**MCM7 DNA replication licensing factor MCM7 in Homo sapiens (entries 1 to 275 of 1102)**

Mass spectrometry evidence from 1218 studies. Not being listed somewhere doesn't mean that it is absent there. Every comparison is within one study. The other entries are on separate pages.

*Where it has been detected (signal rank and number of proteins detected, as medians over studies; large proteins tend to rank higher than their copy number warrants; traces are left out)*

- ventricular zone: rank 18 of 2600 (1 study)
- giant cell tumor of bone cells: rank 43 of 7000 (1 study)
- stem cell-derived cerebral organoids: rank 84 of 5600 (1 study)
- KG-1 cells: rank 88 of 6000 (1 study)
- KYSE-270 cells: rank 110 of 8300 (1 study)
- PeTa cells: rank 76 of 3700 (1 study)
- MOLT-4 cells: rank 95 of 5600 (2 studies, 73 to 120)
- WaGa cells (Homo sapiens with Merkel cell polyomavirus): rank 94 of 4200 (1 study)
- KBM-7 cells: rank 130 of 7500 (1 study)
- PNT1A cells: rank 110 of 5300 (1 study)
- U1 cells (Homo sapiens with Human immunodeficiency virus 1): rank 120 of 6400 (1 study)
- MKL-1 cells (Homo sapiens with Merkel cell polyomavirus): rank 100 of 3900 (1 study)
- ALL-SIL cells: rank 95 of 3300 (1 study)
- osteosarcoma cells: rank 140 of 7100 (1 study)
- HL-60 cells: rank 100 of 3800 (5 studies, 65 to 510)
- COR-L24 cells: rank 160 of 8500 (1 study)
- low-grade serous ovarian cancer cells: rank 100 of 3400 (1 study)
- cervical squamous cell carcinoma cells: rank 140 of 6300 (1 study)
- TEX cells: rank 150 of 6800 (1 study)
- KARPAS-45 cells: rank 100 of 3400 (1 study)
- SET-2 cells: rank 150 of 5900 (1 study)
- SU.86.86 cells: rank 170 of 7900 (1 study)
- lymphoblastoid cells: rank 110 of 3600 (2 studies, 110 to 120)
- PEER cells: rank 110 of 3400 (1 study)
- RS4;11 cells: rank 150 of 5800 (1 study)
- P12-ICHIKAWA cells: rank 120 of 3300 (1 study)
- T-ALL cells: rank 140 of 4800 (2 studies, 73 to 210)
- A549 cells (Homo sapiens with Human adenovirus C serotype 5): rank 160 of 5600 (1 study)
- CD4+ T cells: rank 180 of 7700 (3 studies, 180 to 280)
- PLB-985 cells: rank 160 of 5900 (1 study)
- EOL-1 cells: rank 170 of 5900 (1 study)
- ML-2 cells: rank 170 of 5800 (1 study)
- KMS-34 cells: rank 150 of 4700 (1 study)
- HEL92.1.7 cells: rank 180 of 5800 (1 study)
- GSC456 glioblastoma stem cells: rank 200 of 7000 (1 study)
- A673 cells: rank 180 of 5900 (2 studies)
- cultured cancer cells: rank 220 of 8300 (1 study)
- Ewing sarcoma xenograft tumors (Homo sapiens with Mus musculus): rank 180 of 5600 (1 study)
- CD34+ bone marrow cells: rank 160 of 4100 (1 study)
- acute myeloid leukemia cells: rank 160 of 4300 (1 study)
- CD34+ hematopoietic stem/progenitor cells: rank 200 of 7000 (1 study)
- ME-1 cells: rank 190 of 5800 (1 study)
- SK-N-BE(2) cells (Homo sapiens with Human alphaherpesvirus 3): rank 190 of 5600 (1 study)
- SIG-M5 cells: rank 190 of 5800 (1 study)
- CCRF-CEM cells: rank 160 of 3600 (1 study)
- HPB-ALL cells: rank 150 of 3200 (1 study)
- induced pluripotent stem cells: rank 220 of 7000 (20 studies, middle half 170 to 320)
- MDA-MB-435 cells: rank 120 of 2000 (1 study)
- RPMI-8226 cells: rank 180 of 4900 (3 studies, 130 to 450)
- SW480 and SW620 cells: rank 160 of 3700 (1 study)
- NCM460 cells: rank 97 of 1300 (1 study)
- MAST109 cells: rank 250 of 8700 (1 study)
- PL-21 cells: rank 210 of 5700 (1 study)
- Expi293F cells: rank 160 of 3400 (1 study)
- Kasumi-1 cells: rank 190 of 4500 (3 studies, 110 to 300)
- naive pluripotent stem cells: rank 180 of 4300 (1 study)
- NT2-D1 cells: rank 200 of 4800 (1 study)
- OCI-AML2 cells: rank 210 of 5200 (2 studies, 200 to 210)
- LOUCY cells: rank 170 of 3600 (1 study)
- embryonic stem cells: rank 240 of 7100 (6 studies, 63 to 700)
- SKM-1 cells: rank 230 of 6000 (1 study)
- C-28/I2 cells: rank 180 of 3800 (1 study)
- SD-1 cells: rank 220 of 5700 (1 study)
- H9 embryonic stem cells: rank 200 of 4600 (1 study)
- iPS cells: rank 170 of 3400 (5 studies, 120 to 560)
- T2 cells: rank 200 of 4700 (1 study)
- IGROV1 cells: rank 210 of 5200 (1 study)
- LS180 cells: rank 310 of 11000 (1 study)
- 1321N1 cells: rank 310 of 11000 (1 study)
- SCaBER cells: rank 220 of 5400 (1 study)
- RC-K8 cells: rank 270 of 7800 (1 study)
- HSB-2 cells: rank 180 of 3300 (1 study)
- HEK293A cells: rank 200 of 4400 (1 study)
- NCI-H660 cells: rank 300 of 9500 (1 study)
- SK-N-BE(2) cells: rank 250 of 6600 (2 studies, 200 to 300)
- Mono-Mac-6 cells: rank 240 of 6000 (1 study)
- JeKo-1 cells: rank 230 of 5500 (1 study)
- Mast97 cells: rank 290 of 8700 (1 study)
- Ewing sarcoma cells: rank 270 of 7300 (1 study)
- JJN-3 cells: rank 290 of 8400 (1 study)
- CHME3 cells: rank 200 of 3800 (1 study)
- U937 cells: rank 240 of 5400 (6 studies, 130 to 370)
- lymphoma cell lines: rank 310 of 9100 (1 study)
- NALM-6 cells: rank 290 of 8100 (1 study)
- OMM2.3 cells: rank 190 of 3300 (1 study)
- 293T cells (Homo sapiens with Severe acute respiratory syndrome coronavirus 2): rank 280 of 7600 (1 study)
- B-ALL cells: rank 140 of 1800 (1 study)
- MD55A3 cells: rank 290 of 7700 (1 study)
- iPSC-derived podocytes: rank 190 of 3400 (1 study)
- CHP-212 cells: rank 150 of 1900 (1 study)
- iPSC-derived cardiac cells: rank 280 of 6800 (1 study)
- HMC3 cells: rank 300 of 8100 (2 studies, 170 to 430)
- MOLT-16 cells: rank 200 of 3400 (1 study)
- THP-1 cells (Homo sapiens with Semliki Forest virus): rank 240 of 4900 (1 study)
- Hep3B2.1-7 cells: rank 280 of 6600 (1 study)
- TIG-3 cells: rank 280 of 6700 (1 study)
- UT-7 cells: rank 270 of 5900 (1 study)
- MM6 cells: rank 270 of 5900 (1 study)
- OCI-AML5 cells: rank 270 of 5900 (1 study)
- cultured breast cell line: rank 300 of 6900 (1 study)
- pancreatic stellate cells: rank 230 of 4200 (1 study)
- A549 cells (Homo sapiens with Simian adenovirus Y25 with Severe acute respiratory syndrome coronavirus 2): rank 280 of 6400 (1 study)
- neural stem cell spheroids: rank 180 of 2600 (1 study)
- cancer cell lines: rank 300 of 6900 (2 studies, 240 to 360)
- OCI-AML3 cells: rank 240 of 4300 (3 studies, 200 to 580)
- 293T cells: rank 270 of 5400 (2 studies, 240 to 300)
- 92-1 cells: rank 210 of 2900 (1 study)
- brain endothelial cells: rank 350 of 8500 (1 study)
- AC16 cells (Homo sapiens with Severe acute respiratory syndrome coronavirus 2): rank 250 of 4400 (1 study)
- QBI-293 cells: rank 320 of 7000 (1 study)
- Flp-In 293 cells: rank 340 of 7700 (1 study)
- BT-549 cells: rank 300 of 5900 (4 studies, 140 to 900)
- TT cells: rank 350 of 8100 (1 study)
- neural stem cells: rank 360 of 8400 (2 studies, 190 to 530)
- HAP1 cells: rank 330 of 7000 (12 studies, middle half 280 to 430)
- NB4 cells: rank 280 of 4900 (2 studies, 140 to 410)
- ABC-1 cells: rank 230 of 3300 (1 study)
- SW620 cells: rank 280 of 5000 (6 studies, 160 to 720)
- LX-2 cells: rank 340 of 7300 (2 studies, 300 to 390)
- Caco-2 cells (Homo sapiens with Severe acute respiratory syndrome coronavirus 2): rank 290 of 5100 (4 studies, 230 to 520)
- Huh7 cells (Homo sapiens with SARS coronavirus): rank 320 of 6500 (1 study)
- Jurkat cells: rank 300 of 5600 (19 studies, middle half 200 to 400)
- Caco-2 cells: rank 280 of 4900 (6 studies, 240 to 2000)
- urothelial tumor cells: rank 250 of 3700 (1 study)
- glioblastoma cells: rank 330 of 6400 (5 studies, 280 to 2000)
- Burkitt lymphoma tumor: rank 280 of 4900 (1 study)
- Ramos cells: rank 280 of 4500 (5 studies, 170 to 600)
- medulloblastoma: rank 360 of 7700 (2 studies, 260 to 460)
- activated CD4+ T cells: rank 240 of 3400 (1 study)
- OCI-Ly1 cells: rank 370 of 7900 (1 study)
- ChiPS4 cells: rank 260 of 3900 (1 study)
- CaOV3 cells: rank 290 of 5000 (1 study)
- A549 cells (Homo sapiens with Influenza A virus): rank 350 of 7100 (4 studies, 170 to 1500)
- DKFZ-BT66 cells: rank 310 of 5700 (1 study)
- MM.1S cells: rank 310 of 5600 (8 studies, middle half 200 to 430)
- SK-MEL-28 cells: rank 350 of 7000 (2 studies, 310 to 390)
- HSMM-C3 cells: rank 270 of 4100 (1 study)
- KG-1a cells: rank 330 of 6000 (1 study)
- UM-UC-3 cells: rank 270 of 4100 (2 studies, 150 to 390)
- embryoid bodies: rank 360 of 7200 (1 study)
- Flp-In T-REx 293 cells: rank 390 of 8300 (1 study)
- A549-ACE2 cells: rank 320 of 5700 (3 studies, 160 to 810)
- SW48 cells: rank 250 of 3400 (1 study)
- SUP-T1 cells: rank 230 of 2700 (2 studies, 130 to 330)
- Merkel cell carcinoma xenograft tumor (Homo sapiens with Mus musculus): rank 450 of 11000 (1 study)
- NCI-H1568 cells: rank 370 of 7200 (1 study)
- T-REx-293 cells: rank 370 of 7100 (2 studies, 250 to 490)
- SW1710 cells: rank 220 of 2500 (1 study)
- SW480 cells: rank 360 of 6500 (9 studies, middle half 260 to 370)
- A549-ACE2 cells (Homo sapiens with Severe acute respiratory syndrome coronavirus 2): rank 340 of 5700 (3 studies, 200 to 870)
- OCI cells: rank 240 of 2900 (1 study)
- THP-1 cells: rank 300 of 4400 (20 studies, middle half 180 to 470)
- bladder cancer cell lines: rank 310 of 4900 (1 study)
- urothelial tumoroids: rank 280 of 3800 (1 study)
- HLE-B3 cells: rank 310 of 4600 (1 study)
- OE33 cells: rank 310 of 4600 (2 studies, 110 to 500)
- 451Lu cells: rank 290 of 4000 (1 study)
- GP2d cells: rank 360 of 6200 (1 study)
- KCNR cells: rank 430 of 8700 (1 study)
- vertebra bone marrow: rank 340 of 5400 (1 study)
- A549-hACE2 cells (Homo sapiens with Severe acute respiratory syndrome coronavirus 2): rank 380 of 6700 (1 study)
- A1847 cells: rank 310 of 4400 (1 study)
- H4 neuroglioma cells: rank 280 of 3500 (1 study)
- NB1 cells: rank 430 of 8300 (2 studies, 330 to 530)
- MO3.13 cells: rank 200 of 1800 (4 studies, 75 to 240)
- Patu-T cells: rank 250 of 2800 (1 study)
- UMRC-2 cells: rank 230 of 2400 (1 study)
- HCT116 cells: rank 350 of 5300 (33 studies, middle half 280 to 470)
- trophectoderm-like cells: rank 450 of 8600 (1 study)
- LM3 cells: rank 350 of 5300 (1 study)
- D283 Med cells: rank 470 of 9600 (1 study)
- Ishikawa cells: rank 350 of 5400 (2 studies, 200 to 510)
- K562 cells: rank 370 of 5900 (24 studies, middle half 230 to 500)
- HCCLM3 cells: rank 370 of 5800 (1 study)
- Huh7 cells (Homo sapiens with Severe acute respiratory syndrome coronavirus 2): rank 370 of 5900 (2 studies, 310 to 440)
- MOLM-13 cells: rank 340 of 4800 (4 studies, 200 to 510)
- gastric cancer cell lines: rank 430 of 7500 (1 study)
- OV81.2 cells: rank 420 of 7200 (1 study)
- peripheral blood leukemia cells: rank 380 of 5600 (3 studies, 360 to 530)
- A549-hACE2 cells: rank 420 of 6700 (1 study)
- SH-SY5Y cells: rank 430 of 7100 (16 studies, middle half 320 to 530)
- HaCaT cells (Homo sapiens with Human alphaherpesvirus 1): rank 390 of 5800 (1 study)
- RKO cells: rank 370 of 5200 (9 studies, middle half 280 to 390)
- WM-266-4 cells: rank 250 of 2500 (1 study)
- LNCaP-abl cells: rank 220 of 1900 (1 study)
- SNU-C5 cells (Homo sapiens with Escherichia coli): rank 490 of 9100 (1 study)
- H1299 cells: rank 440 of 7300 (3 studies, 310 to 540)
- OPM-2 cells: rank 470 of 8100 (1 study)
- BxPC-3 cells: rank 300 of 3300 (3 studies, 300 to 660)
- HEK293T cells: rank 360 of 4900 (49 studies, middle half 310 to 520)
- HUVEC-CS cells: rank 400 of 5900 (1 study)
- bone marrow stromal stem cells: rank 320 of 3700 (1 study)
- peripheral blood AML blasts: rank 390 of 5500 (1 study)
- T24 cells: rank 350 of 4400 (4 studies, 230 to 1200)
- medulloblastoma tumor: rank 480 of 8300 (1 study)
- prostate cancer cells: rank 450 of 7100 (3 studies, 390 to 630)
- A549 cells (Homo sapiens with Influenza B virus): rank 390 of 5300 (1 study)
- mobilized peripheral blood CD34+ cells: rank 490 of 8300 (1 study)
- ovarian clear cell carcinoma cells: rank 420 of 6100 (1 study)
- LP-1 cells: rank 480 of 8100 (1 study)
- SNU-C5 cells: rank 480 of 8000 (1 study)
- ES-2 cells: rank 370 of 4800 (1 study)
- LS174T cells: rank 370 of 4700 (2 studies, 340 to 400)
- 22Rv1 cells: rank 380 of 5100 (9 studies, middle half 300 to 600)
- Huh7 cells: rank 440 of 6500 (14 studies, middle half 250 to 680)
- U2OS cells: rank 380 of 4800 (20 studies, middle half 280 to 570)
- HK-2 cells (Homo sapiens with Severe acute respiratory syndrome coronavirus 2): rank 360 of 4300 (1 study)
- pancreatic cancer cells: rank 430 of 6300 (3 studies, 390 to 1100)
- MV4-11 cells: rank 440 of 6300 (6 studies, 230 to 740)
- AML blasts: rank 420 of 5800 (2 studies, 410 to 430)
- SEM cells: rank 500 of 8100 (1 study)
- NIH:OVCAR-3 cells: rank 390 of 4900 (1 study)
- MDA-MB-468 cells: rank 420 of 5600 (5 studies, 250 to 620)
- ERα-CALUX cells: rank 380 of 4700 (1 study)
- MUTZ-3 cells: rank 360 of 4200 (1 study)
- A2780 cells: rank 440 of 6100 (4 studies, 180 to 600)
- OECM-1 cells: rank 460 of 6700 (1 study)
- hematopoietic stem cells: rank 330 of 3500 (1 study)
- hESC-derived organoids: rank 480 of 7200 (1 study)
- bone marrow leukemic blasts: rank 260 of 2200 (1 study)
- NCI-H929 cells: rank 520 of 8500 (1 study)
- LUHMES cells: rank 390 of 4700 (2 studies, 380 to 400)
- VM-Cub-1 cells: rank 280 of 2400 (1 study)
- colon organoids: rank 330 of 3300 (3 studies, 330 to 1100)
- osteoblasts: rank 480 of 7100 (1 study)
- BJ-5ta cells: rank 460 of 6400 (1 study)
- HEK293 Flp-In cells: rank 530 of 8400 (1 study)
- tumor pericytes: rank 440 of 5600 (1 study)
- CD8+ CAR-T cells: rank 470 of 6400 (1 study)
- diffuse intrinsic pontine glioma cells: rank 300 of 2600 (1 study)
- SCC13 cells: rank 390 of 4400 (1 study)
- NLF cells: rank 350 of 3600 (1 study)
- LS1034 cells: rank 530 of 7900 (1 study)
- KM12L4a cells: rank 450 of 5600 (1 study)
- HMy2.C1R cells: rank 520 of 7700 (1 study)
- HFFF-TERT fibroblasts (Homo sapiens with Vaccinia virus): rank 500 of 6900 (2 studies, 500 to 510)
- H441 cells: rank 520 of 7600 (3 studies, 480 to 690)
- DLD-1 cells: rank 370 of 3800 (9 studies, middle half 360 to 610)
- HEK293 cells: rank 440 of 5300 (54 studies, middle half 320 to 550)
- HFFF-TERT fibroblasts: rank 500 of 6900 (2 studies, 490 to 520)
- NCH82 cells: rank 310 of 2600 (1 study)
- MCF7-TR cells: rank 340 of 3100 (1 study)
- A549 cells (Homo sapiens with Severe acute respiratory syndrome coronavirus 2): rank 390 of 4100 (4 studies, 360 to 870)
- iPSC-derived cardiomyocyte differentiation culture: rank 400 of 4400 (1 study)
- H460 cells: rank 420 of 4800 (2 studies, 260 to 580)
- SaOS-2 cells: rank 450 of 5400 (2 studies, 290 to 600)
- kidney endothelial cells: rank 560 of 8500 (1 study)
- Huh1 cells: rank 470 of 5900 (2 studies, 370 to 570)
- 1BR3-hTERT cells: rank 530 of 7400 (1 study)
- HBEC3-KT cells: rank 420 of 4600 (1 study)
- Huh7 cells (Homo sapiens with MERS coronavirus): rank 510 of 6900 (1 study)
- EGI-1 cells: rank 470 of 5800 (1 study)
- BPH1 cells: rank 250 of 1600 (1 study)
- induced regulatory T cells: rank 370 of 3500 (1 study)
- neuroblastoma cells: rank 330 of 2700 (2 studies, 240 to 410)
- HBLAK cells: rank 310 of 2400 (1 study)
- renal proximal tubular epithelial cells (Homo sapiens with BK polyomavirus): rank 550 of 7500 (1 study)
- BT-20 cells: rank 490 of 6000 (2 studies, 380 to 610)
- colon cancer cells: rank 500 of 6100 (1 study)
- ACH-3P cells: rank 320 of 2600 (1 study)
- pluripotent stem cells: rank 480 of 5600 (1 study)
- NT2 cells: rank 500 of 6100 (2 studies)
- DU145 cells: rank 510 of 6200 (2 studies, 350 to 670)
- C1R cells: rank 310 of 2200 (1 study)
- SUM159PT cells: rank 490 of 5600 (5 studies, 280 to 880)
- OE19 cells: rank 370 of 3200 (1 study)
- MCF7 cells: rank 420 of 4100 (38 studies, middle half 290 to 590)
- EA.hy926 cells: rank 580 of 7900 (2 studies, 440 to 730)
- imBMEP-A cells: rank 390 of 3500 (1 study)
- MIA PaCa-2 cells: rank 470 of 5100 (13 studies, middle half 260 to 580)
- low-density neutrophils: rank 380 of 3200 (1 study)
- T cells: rank 420 of 3900 (6 studies, 110 to 900)
- BT-474 cells: rank 510 of 5800 (4 studies, 400 to 820)
- NBL-S cells: rank 420 of 3900 (1 study)
- SK-N-SH cells (Homo sapiens with Japanese encephalitis virus): rank 380 of 3200 (1 study)